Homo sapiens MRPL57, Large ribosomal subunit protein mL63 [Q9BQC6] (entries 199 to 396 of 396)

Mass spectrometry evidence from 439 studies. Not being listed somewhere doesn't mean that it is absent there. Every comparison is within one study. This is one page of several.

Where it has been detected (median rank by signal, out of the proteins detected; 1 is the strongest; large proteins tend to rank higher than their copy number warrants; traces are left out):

* A375 cells [rank 3500 of 6200 (7 studies, 2300 to 4900)]
* Hep3B2.1-7 cells [rank 3500 of 6600 (1 study)]
* iPSC-derived astrocytes (Homo sapiens with JC polyomavirus) [rank 3800 of 7600 (1 study)]
* blood outgrowth endothelial cells [rank 4000 of 8300 (1 study)]
* SW1463 cells [rank 4100 of 8600 (1 study)]
* KG-1a cells [rank 3400 of 6000 (1 study)]
* H4 cells [rank 3200 of 5100 (1 study)]
* AC16 cells (Homo sapiens with Severe acute respiratory syndrome coronavirus 2) [rank 3000 of 4400 (1 study)]
* Huh7 cells (Homo sapiens with SARS coronavirus) [rank 3600 of 6500 (1 study)]
* Calu-3 cells (Homo sapiens with Severe acute respiratory syndrome coronavirus 2) [rank 3900 of 7400 (2 studies, 2700 to 5000)]
* CD34+ hematopoietic stem/progenitor cells [rank 3800 of 7000 (1 study)]
* osteoblasts [rank 3800 of 7100 (1 study)]
* MCF10A cells [rank 3800 of 7200 (5 studies, 1600 to 4900)]
* right atrium [rank 3300 of 5200 (2 studies, 3200 to 3400)]
* HFF-1 cells (Homo sapiens with Human betaherpesvirus 5) [rank 3200 of 5100 (1 study)]
* COR-L24 cells [rank 4200 of 8500 (1 study)]
* A2780 cells [rank 3900 of 7600 (2 studies, 3100 to 4800)]
* KMS-34 cells [rank 3100 of 4700 (1 study)]
* stem cell-derived cerebral organoids [rank 3400 of 5600 (1 study)]
* neural stem cells [rank 4200 of 8400 (2 studies, 3600 to 4700)]
* breast tumor [rank 3200 of 4900 (3 studies, 1000 to 3300)]
* MD55A3 cells [rank 4000 of 7700 (1 study)]
* Caco-2 cells (Homo sapiens with Severe acute respiratory syndrome coronavirus 2) [rank 3200 of 4900 (3 studies, 2800 to 3200)]
* AML blasts [rank 3300 of 5000 (1 study)]
* RKO cells [rank 3900 of 7000 (3 studies, 2900 to 4700)]
* U1 cells (Homo sapiens with Human immunodeficiency virus 1) [rank 3700 of 6400 (1 study)]
* HCT-15 cells [rank 3600 of 5900 (2 studies, 3100 to 4000)]
* glioma stem cells [rank 4300 of 8500 (2 studies, 3800 to 4800)]
* breast [rank 3600 of 5900 (1 study)]
* germinal vesicle oocytes [rank 3600 of 6000 (1 study)]
* fibroblasts [rank 4100 of 7600 (1 study)]
* MEG-01 cells [rank 4000 of 7300 (2 studies, 3700 to 4400)]
* bronchial epithelial cells (Homo sapiens with Severe acute respiratory syndrome-related coronavirus) [rank 3500 of 5400 (1 study)]
* A549-hACE2 cells [rank 3900 of 6700 (1 study)]
* iPSC-derived neurons [rank 4300 of 8100 (3 studies, 3300 to 4800)]
* SNU-423 cells [rank 3900 of 6600 (1 study)]
* BT-20 cells [rank 4300 of 8100 (1 study)]
* Huh7 cells (Homo sapiens with MERS coronavirus) [rank 4000 of 6900 (1 study)]
* IGROV1 cells [rank 3500 of 5200 (1 study)]
* peripheral blood leukemia cells [rank 3600 of 5700 (2 studies, 3500 to 3800)]
* HaCaT cells (Homo sapiens with Human alphaherpesvirus 1) [rank 3700 of 5800 (1 study)]
* SNU-C5 cells (Homo sapiens with Escherichia coli) [rank 4700 of 9100 (1 study)]
* organotypic epidermis [rank 4000 of 6700 (1 study)]
* tumor [rank 3900 of 6200 (1 study)]
* ARPE-19 cells [rank 4000 of 6600 (2 studies, 3200 to 4800)]
* GAMG cells [rank 4200 of 7400 (1 study)]
* trophectoderm-like cells [rank 4600 of 8600 (1 study)]
* A549-hACE2 cells (Homo sapiens with Severe acute respiratory syndrome coronavirus 2) [rank 4100 of 6700 (1 study)]
* dermal fibroblasts [rank 4000 of 6400 (3 studies, 3400 to 5600)]
* dermal microvascular endothelial cells [rank 4000 of 6500 (1 study)]
* induced pluripotent stem cells [rank 4400 of 7800 (7 studies, 1400 to 5200)]
* melanoma [rank 3900 of 6100 (2 studies, 2800 to 4900)]
* SNU-C5 cells [rank 4400 of 8000 (1 study)]
* colon goblet cells [rank 4100 of 6800 (1 study)]
* SK-N-BE(2) cells (Homo sapiens with Human alphaherpesvirus 3) [rank 3800 of 5600 (1 study)]
* OVCAR-8 cells [rank 4000 of 6000 (1 study)]
* U937 cells [rank 4200 of 6800 (2 studies, 4100 to 4400)]
* monocyte-derived macrophages [rank 4100 of 6300 (2 studies, 4000 to 4100)]
* A-498 cells [rank 4400 of 7400 (1 study)]
* hTERT RPE-1 cells [rank 4600 of 7800 (2 studies, 3900 to 5200)]
* Ishikawa cells [rank 4200 of 6800 (1 study)]
* Ewing sarcoma cells [rank 4400 of 7300 (1 study)]
* CD8+ CAR-T cells [rank 4100 of 6400 (1 study)]
* peripheral blood AML blasts [rank 3900 of 5500 (1 study)]
* HFFF2 cells [rank 4300 of 6700 (1 study)]
* HMy2.C1R cells [rank 4600 of 7700 (1 study)]
* MCF7 and T47D cells [rank 4500 of 7400 (1 study)]
* kidney tubulointerstitium [rank 4300 of 6800 (1 study)]
* pericytes [rank 4300 of 6500 (1 study)]
* NCI-H2030 cells [rank 4200 of 6200 (1 study)]
* K029A cells [rank 4400 of 6600 (1 study)]
* pericytes (Homo sapiens with Severe acute respiratory syndrome coronavirus 2) [rank 4300 of 6500 (1 study)]
* MAST109 cells [rank 5000 of 8700 (1 study)]
* EA.hy926 cells [rank 4800 of 7900 (2 studies, 4200 to 5300)]
* SK-MEL-2 cells [rank 4400 of 6600 (1 study)]
* HFFF2 cells (Homo sapiens with Human betaherpesvirus 5) [rank 4400 of 6800 (1 study)]
* LP-1 cells [rank 4900 of 8100 (1 study)]
* adrenal gland [rank 4300 of 6300 (1 study)]
* OPM-2 cells [rank 5000 of 8100 (1 study)]
* KCNR cells [rank 5200 of 8700 (1 study)]
* brain [rank 4400 of 6300 (1 study)]
* TEX cells [rank 4600 of 6800 (1 study)]
* leukemic stem/progenitor cells [rank 4900 of 7800 (1 study)]
* pericytes (Homo sapiens with Human immunodeficiency virus 1 with Severe acute respiratory syndrome coronavirus 2) [rank 4500 of 6500 (1 study)]
* RC-K8 cells [rank 5000 of 7800 (1 study)]
* cancer cell lines [rank 4900 of 7300 (1 study)]
* kidney tubular epithelial cells [rank 5600 of 9200 (1 study)]
* mobilized peripheral blood CD34+ cells [rank 5300 of 8300 (1 study)]
* embryoid bodies [rank 5000 of 7200 (1 study)]
* prefrontal cortex [rank 5500 of 8500 (1 study)]
* Mast97 cells [rank 5800 of 8700 (1 study)]
* NCI-H660 cells [rank 6200 of 9500 (1 study)]
* Merkel cell carcinoma xenograft tumor (Homo sapiens with Mus musculus) [rank 7300 of 11000 (1 study)]

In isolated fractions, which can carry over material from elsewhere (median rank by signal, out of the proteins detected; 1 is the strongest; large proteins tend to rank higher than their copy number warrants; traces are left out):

* HEK293T cells, mitochondria [rank 270 of 2800 (2 studies, 190 to 360)]
* K562 cells, mitochondria [rank 310 of 3100 (1 study)]
* IMR-90 cells, soluble fraction [rank 490 of 7100 (1 study)]
* U2OS cells, mitochondrial membranes [rank 380 of 3600 (1 study)]
* IMR-90 cells, insoluble fraction [rank 550 of 7300 (1 study)]
* HEK293F cells, microsomes [rank 470 of 3500 (1 study)]
* HAP1 cells, mitochondria [rank 420 of 2700 (1 study)]
* K562 cells, mitochondria soluble fraction [rank 460 of 2200 (1 study)]
* induced pluripotent stem cells, mitochondria-enriched membranes [rank 620 of 3300 (1 study)]
* fibroblasts, mitochondria-enriched membranes [rank 780 of 3100 (1 study)]
* HEK293 cells, mitochondria [rank 1100 of 5600 (2 studies, 1000 to 1100)]

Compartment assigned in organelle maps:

* mitochondrion [Flp-In 293 cells, MRC-5 cells, fibroblasts, HFFF2 cells, HEK293 cells, THP-1 cells, iNeurons, A549 cells]

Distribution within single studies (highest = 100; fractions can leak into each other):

* bone cancer cell lines 100, prostate cancer cell lines 87, upper aerodigestive tract cancer cell lines 83, thyroid cancer cells 79, down to haematopoietic and lymphoid cancer cell lines 42
* SK-BR-3 cells 100, LCC2 cells 84, MCF7 cells 77, HCC1954 cells 68, down to HCC1937 cells 53
* RS4;11 cells cell surface 100, EBV B lymphoblastoid cells cell surface 39
* HL-60 cells 100, MM6 cells 84, ME-1 cells 84, PLB-985 cells 77, down to Kasumi-1 cells 26
* KYSE-270 cells 100, TT cells 82, SU.86.86 cells 72, COR-L24 cells 45
* CAL-33 cells 100, HEK293T cells 75, SK-N-AS cells 54, Jurkat cells 48
* HepG2 cells 100, HuH-1 cells 90, HuH-6 cells 71, Hep3B cells 64, down to PH5CH hepatocytes 29
* HepG2 cells 100, HuH-1 cells 90, Huh-6 cells 71, Hep3B cells 63, down to PH5CH-LTm cells 25
* fractions of MDA-MB-231 cells: motile vesicles 100, blebbisomes 45

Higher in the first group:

* 22Rv1 prostate cancer cells vs benign RWPE-1 cells, both in MEM [human 22Rv1 prostate cancer cells vs human RWPE-1 benign prostate epithelial cells]: 1.9× (n=3)
* PR8 virus with NS1 F103/M106 infection vs mock [human A549 cells]: 2.3× (n=6)
* NS1 G184R vs NS1 G184 virus (dsRNA-binding mutant, F103/M106 background) [human A549 cells]: quantified only in dsRBD mutant FM G184R (n=6)
* EBV infection (4 days) vs uninfected [primary B cells isolated from human peripheral blood and cultured]: 1.5× (n=3)
* EBV infection (7 days) vs uninfected [primary B cells isolated from human peripheral blood and cultured]: 1.6× (n=3)
* EBV infection (14 days) vs uninfected [primary B cells isolated from human peripheral blood and cultured]: 1.5× (n=3)
* EBV infection (28 days) vs uninfected [primary B cells isolated from human peripheral blood and cultured]: 1.5× (n=3)
* conversion into adipocyte-like cells vs non-converted fibroblasts [normal human dermal fibroblasts cultured in vitro]: 1.5× (n=6)
* rosiglitazone vs solvent control [adipocytes differentiated in culture from stromal vascular fraction cells of human subcutaneous adipose tissue]: 3.4× (n=7)
* Q-VD-OPh vs DMSO vehicle [normal human epidermal keratinocytes cultured from neonatal foreskin]: 4.6× (n=3)
* BRG1 knockout after 8 months vs early time point [human HCT116 colorectal cancer cells]: 1.5× (n=2)
* alternative oxidase expression vs none, in COX4I1/COX4I2 knockout cells [human HEK293 cells]: 2.1× (n=3, technical repeats)
* HCMV infection (72 h) vs mock, in wild-type cells [human HFF-1 foreskin fibroblasts]: 1.7× (n=4)
* narciclasine (24 h) vs DMSO [human HMC3 microglial cells]: 1.7× (n=3)
* 50 µM mitragynine (24 h) vs DMSO vehicle [human HT-29 colorectal adenocarcinoma cells]: 1.9× (n=5)
* replicative senescent vs proliferative [NP-40-insoluble fraction of human IMR90 lung fibroblasts]: 2.1× (n=4)
* replicative senescence vs proliferative cells [human IMR90 lung fibroblasts]: 1.6× (n=4)
* day 13 of differentiation vs day 0 iPSCs [human Ff-I01 iPSCs differentiated into hepatocyte-like cells in 2D culture]: 1.4× (n=3)
* day 17 of differentiation vs day 0 iPSCs [human Ff-I01 iPSCs differentiated into hepatocyte-like cells in 2D culture]: 2.1× (n=2)
* day 21 of differentiation vs day 0 iPSCs [human Ff-I01 iPSCs differentiated into hepatocyte-like cells in 2D culture]: 1.5× (n=3)
* hepatocellular carcinoma tumor vs adjacent non-tumor tissue [liver tissue from patients with hepatocellular carcinoma]: 1.8× (n=124)
* LNCaP prostate cancer cells vs benign RWPE-1 cells, both in MEM [human LNCaP prostate cancer cells vs human RWPE-1 benign prostate epithelial cells]: 2.2× (n=3)
* formalin-fixed paraffin-embedded vs fresh frozen preservation [WHO grade I meningioma tumour tissue from patients]: 3× (n=8)
* JPH203 vs untreated [human MIA PaCa-2 pancreatic cancer cells]: 1.3× (n=3)
* E14 (1 µM, 18 h) vs DMSO [human MM.1S multiple myeloma cells]: 1.5× (n=4)
* long-term endurance training vs untrained, in women [vastus lateralis skeletal muscle of adult women]: 1.4× (n=8)

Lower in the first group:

* LPS (24 h) vs untreated [differentiated polarized monolayers of human ARPE-19 cells]: 2.9× (n=3)
* IMT1 (48 h) vs untreated [cultured human cancer cells]: 2.2× (n=5)
* IMT1 (96 h) vs untreated [cultured human cancer cells]: 2.8× (n=5)
* 14 days of differentiation (PBS) vs undifferentiated [human neural stem cells differentiated in culture for 14 days vs human neural stem cells in culture]: 1.7× (n=3)
* GC7 vs untreated [human DU145 prostate cancer cells]: quantified only in DU145 control (n=3)
* FLAG-UPF3A overexpression vs wild type [human HEK293 cells]: quantified only in wild type (n=4)
* GTPBP8 knockout vs wild type [mitochondria isolated from human HEK293 cells]: 1.8× (n=3)
* MFN2 knockout vs wild type [human HEK293 cells]: 1.5× (n=5)
* COX6B1 knockout vs wild type [human HEK293 cells]: 2.2× (n=3)
* ATP5F1B knockout vs wild type [human HEK293 cells]: 2.3× (n=3)
* HBO1 overexpression vs empty vector [human HEK293T cells]: quantified only in vector control (n=3)
* chronic heat stress 39 °C for 4 days vs 37 °C, Hsp90α knockout [human HEK293T cells]: 1.8× (n=3)
* chronic heat stress 39 °C for 4 days vs 37 °C, Hsp90β knockout [human HEK293T cells]: 1.6× (n=3)
* 14 days on 3D PDMS scaffolds vs day 0 [CD34-positive hematopoietic stem cells from mobilized peripheral blood of healthy donors, expanded in vitro]: 1.7× (n=4)
* venetoclax-azacitidine resistant subline vs parental [human HL-60 acute myeloid leukemia cells]: 2.2× (n=4)
* elesclomol with CuCl2 vs vehicle (DMSO) [human HT-1080 fibrosarcoma cells]: 1.6× (n=3)
* SARS-CoV infection (24 h) vs mock [human Huh7 hepatoma cells]: 1.4× (n=3)
* SARS-CoV infection (48 h) vs mock [human Huh7 hepatoma cells]: 1.6× (n=3)
* dengue virus 2 infection vs mock, in empty-vector control cells [human Huh7.5 hepatoma cells transduced with lentivirus]: quantified only in control mock (n=5)
* hydrogen peroxide (2 h, lysed 24 h later) vs untreated [proliferative early-passage human IMR90 lung fibroblasts]: 1.6× (n=3)
* day 10 vs day 0 of neuronal differentiation [H9 human embryonic stem cells differentiating into induced neurons by NGN2 induction]: 1.4× (n=2)
* day 12 vs day 0 of neuronal differentiation [H9 human embryonic stem cells differentiating into induced neurons by NGN2 induction]: 1.5× (n=2)
* day 14 of neuronal differentiation vs undifferentiated iPSCs [human KOLF2.1J iPSCs differentiated into neurons in culture]: 1.6× (n=5)
* day 21 of neuronal differentiation vs undifferentiated iPSCs [human KOLF2.1J iPSCs differentiated into neurons in culture]: 1.8× (n=5)
* day 28 of neuronal differentiation vs undifferentiated iPSCs [human KOLF2.1J iPSCs differentiated into neurons in culture]: 2.5× (n=5)
* HSV-1 (MOI 0.1, 5 days) vs mock infection [human iPSC-derived (KOLF2.1J) neurons differentiated for 21 days]: 1.7× (n=3)
* CDS2 knockout vs control sgRNA [human NCI-H2030 lung cancer cells]: 1.6× (n=4)
* day 3 vs day 0 of neuronal induction, 2D culture [human ReNcell neural stem cells differentiated into neurons]: 1.3× (n=2)
* day 8 vs day 0 of neuronal induction, 2D culture [human ReNcell neural stem cells differentiated into neurons]: 1.4× (n=2)
* day 18 vs day 0 of neuronal induction, 2D culture [human ReNcell neural stem cells differentiated into neurons]: 1.4× (n=2)
* day 18 vs day 0 of neuronal induction, 3D culture [human ReNcell neural stem cells differentiated into neurons]: 1.5× (n=2)
* 12 h after enzymatic dissociation vs undissociated monolayer [human induced pluripotent stem cell-derived retinal pigment epithelium monolayers]: 1.4× (n=3)
* 10 µM TBBPA vs DMSO (8 days) [in vitro differentiated human SGBS adipocytes]: 1.8× (n=4)
* VZV infection (48 h) vs uninfected [human SK-N-BE2 neuroblastoma cells]: 1.6× (n=12)
* temozolomide for 10 days vs untreated [human U251 glioblastoma cells under continuous temozolomide treatment]: 1.5× (n=5)
* 1 nM R1881 for 28 h vs DMSO [human VCaP prostate cancer cells after 2 days in hormone-deprived medium]: 1.8× (n=3)

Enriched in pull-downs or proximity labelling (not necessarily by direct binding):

* UV crosslinked vs non-crosslinked [poly(A) RNA-bound proteins from mitochondria isolated from 4-thiouridine-labelled human HEK293e cells]: quantified only in crosslinked (n=3)
* SH-SZT2 pull-down (starved) vs SH-GFP pull-down [anti-Strep pull-downs from human HEK293 Flp-In T-REx cells inducibly expressing SH-tagged bait]: 39× (n=6)
* MTS-APEX2 labelling pull-down vs negative control [streptavidin pull-downs of biotin-labelled proteins from human HEK293 cells expressing mitochondrial matrix-targeted APEX2]: quantified only in MTS-APEX2 (n=3)
* NDUFAB1-FLAG pull-down vs wild-type control pull-down [anti-FLAG pull-downs from human HEK293T cells]: 3.9× (n=3)
* GTPBP5::FLAG pull-down vs control HEK293T FLAG pull-down [anti-FLAG pull-downs from mitochondria of human HEK293T Flp-In T-REx cells]: 13× (n=2)
* H1.2 pull-down vs empty beads [Strep-Tactin pull-downs from human HEK293T cell lysate]: quantified only in H1.2 (n=3)
* H1.2 pull-down vs beads only [Strep-tag pull-downs from human HEK293T cell lysate with recombinant H1.2 bait vs Strep-tag pull-downs from human HEK293T cell lysate with no bait protein]: 66× (n=3)
* EMC1-myc (Bpa variants) pull-down vs empty vector control [anti-myc pull-downs from human HEK293T cells]: 6.3× (n=4)
* HA-tagged IGF2BP2 pull-down vs empty-vector control pull-down, mock-infected [anti-HA pull-downs from human Huh7.5 hepatoma cells]: quantified only in IGF2BP2 mock (n=5)
* HA-tagged IGF2BP2 pull-down vs empty-vector control pull-down, Zika virus-infected [anti-HA pull-downs from human Huh7.5 hepatoma cells]: quantified only in IGF2BP2 ZIKV (n=5)
* MBD3-3xFLAG pull-down vs untagged control pull-down [anti-FLAG pull-downs from nuclear extract of human induced pluripotent stem cells]: quantified only in MBD3-FLAG (n=3)
* ERα pull-down vs IgG, both DMSO-treated [RIME pull-downs from human MCF-7 cells]: quantified only in ER DMSO (n=4)
* ERα pull-down vs IgG, both dTRIM24-treated [RIME pull-downs from human MCF-7 cells]: quantified only in ER dTRIM24 (n=4)
* 5' cap0 ssRNA vs 5' hydroxyl ssRNA [nucleic acid affinity pull-downs from lysates of human THP-1 cells]: quantified only in ssRNA-CAP0 (n=3)
* 5' cap1 ssRNA vs 5' hydroxyl ssRNA [nucleic acid affinity pull-downs from lysates of human THP-1 cells]: quantified only in ssRNA-CAP1 (n=3)

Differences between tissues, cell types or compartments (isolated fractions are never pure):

* membrane/organelle fraction vs cytosol, resting cells [Homo sapiens CD4+ T cells]: 3.7× higher (n=3)
* foreskin fibroblasts vs HS980 embryonic stem cells [Homo sapiens]: 1.4× lower (n=3)
* HepG2 cells vs PH5CH hepatocytes [Homo sapiens]: 2.8× higher (n=3)
* left atrium vs left ventricle [human heart tissue biopsies from patients undergoing mitral valve surgery]: 4.6× lower (n=3)
* MoVes vs small EVs [extracellular vesicles from human MDA-MB-231 breast cancer cells]: quantified only in MoVes (n=3)
* nucleus vs whole cell input [human neural stem cells]: 1.5× lower (n=4)
* skull vs pelvis [Homo sapiens]: 1.5× lower (n=15)